## Pard3b (Partitioning defective 3 homolog B) in Mus musculus [Q9CSB4]

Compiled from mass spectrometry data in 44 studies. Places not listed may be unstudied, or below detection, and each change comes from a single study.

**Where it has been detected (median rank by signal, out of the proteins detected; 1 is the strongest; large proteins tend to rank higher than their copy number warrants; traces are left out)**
• glomeruli | #140 of 9700 (1 study)
• podocytes | #170 of 3500 (1 study)
• glomerulus | #530 of 5100 (4 studies, 430 to 700)
• kidney glomerulus | #840 of 8800 (1 study)
• lung | #3300 of 6400 (10 studies, middle half 3100 to 3700)
• colon epithelial cells | #3600 of 7300 (2 studies, 3500 to 3700)
• intestinal crypts | #2700 of 4100 (1 study)
• brain endothelial cells | #4000 of 7200 (1 study)
• heart | #3300 of 4900 (1 study)
• intestine | #4200 of 7800 (2 studies, 3900 to 4500)
• colon epithelium (Mus musculus with Citrobacter rodentium) | #3900 of 6300 (1 study)
• testis | #4200 of 7200 (1 study)
• intestinal epithelial cells | #4200 of 7300 (1 study)
• kidney | #4400 of 7900 (5 studies, 4200 to 5500)
• NIH-3T3 cells | #3900 of 5700 (1 study)
• liver | #4800 of 7600 (4 studies, 3300 to 5000)
• brain | #6200 of 11000 (1 study)
• colon | #5900 of 8800 (3 studies, 2100 to 6300)

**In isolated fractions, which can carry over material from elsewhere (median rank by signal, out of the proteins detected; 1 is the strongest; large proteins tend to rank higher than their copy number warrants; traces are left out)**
• brain microvessels, microvascular fragments | #2200 of 9100 (1 study)

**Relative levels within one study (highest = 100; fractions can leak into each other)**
• podocytes 100, mesangial cells 1, glomerular endothelial cells 1
• kidney 100, liver 77, brain 43

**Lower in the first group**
• DSS colitis day 10 vs healthy, in decellularized extracellular matrix of colon from mice: 3.4× (n=5)
• wild-type C. rodentium-attached cells (6 dpi) vs uninfected, in EpCAM+ colonic epithelial cells sorted from distal colon of C57BL/6 mice: 1.3× (n=3)
• anti-THSD7A IgG vs control IgG, in wild-type mice, in isolated glomeruli of mice: 1.7× (n=7)
• CGI-58 ASO vs control ASO, both on CDAHFD, in liver of mice fed a choline-deficient, L-amino acid-defined, high-fat diet: 2.5× (n=6)
• high-fat diet vs normal chow diet, in liver of mice: 1.5× (n=8)
• bleomycin-induced fibrosis at day 28 vs healthy day 0, in lung tissue of mice: 1.6× (n=4)

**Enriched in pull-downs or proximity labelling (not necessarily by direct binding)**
• astrocyte TurboID pull-down vs tdTomato control pull-down, both PBS-injected, in streptavidin pull-downs of biotinylated proteins from cortex of adult mice with astrocyte-specific AAV expression: quantified only in TurboID PBS (n=3)
• PSD95 intrabody-TurboID vs control TurboID, in biotinylated proteins captured from hippocampal CA1 pyramidal neurons of mice: quantified only in PSD95-TurboID (n=4)
• Homer1 intrabody-TurboID vs control TurboID, in biotinylated proteins captured from hippocampal CA1 pyramidal neurons of mice: quantified only in Homer1-TurboID (n=4)
• FLAG-Par3B pull-down vs FLAG alone, in anti-FLAG pull-downs from mouse IMCD cells transfected with FLAG-tagged constructs: 660× (n=4)

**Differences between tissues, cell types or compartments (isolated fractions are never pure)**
• kidney vs brain, in Mus musculus: 2.3× higher (n=2)
• kidney vs liver, ZT4, in Mus musculus nuclear extract: 7.5× higher (n=3)
• kidney vs liver, ZT7, in Mus musculus nuclear extract: 5× higher (n=3)
• liver vs brain, in Mus musculus: 1.8× higher (n=2)
• lung vs liver, ZT7, in Mus musculus nuclear extract: 4.6× higher (n=3)
• lung vs liver, ZT10, in Mus musculus nuclear extract: 19× higher (n=3)
• podocytes vs endothelial cells, in Mus musculus: 660× higher (n=5)

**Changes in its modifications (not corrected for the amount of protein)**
• S1182 phosphorylation (Q9CSB4): 32 °C vs 37 °C, both in 350 mOsm/l medium, in quiescent primary lung fibroblasts from mice, grown to confluence in culture: 2.8× higher (n=2)
• S141 phosphorylation (Q9CSB4): long-acting glucagon analogue vs vehicle, chow diet, in liver of mice: 1.7× higher (n=4)
• S338 phosphorylation (Q9CSB4): 32 °C vs 37 °C, both in 350 mOsm/l medium, in quiescent primary lung fibroblasts from mice, grown to confluence in culture: 1.7× higher (n=2)
• S346 phosphorylation (Q9CSB4): 32 °C vs 37 °C, both in 350 mOsm/l medium, in quiescent primary lung fibroblasts from mice, grown to confluence in culture: 1.6× higher (n=2)
• S745 and/or S746 phosphorylation (Q9CSB4): hepatocyte Lkb1 knockout vs wild type, fasted, in liver of adult male fasted mice with inducible hepatocyte-specific Lkb1 deletion or Cre-negative Lkb1 flox littermate controls: quantified only in Lkb1 KO fasted (n=4)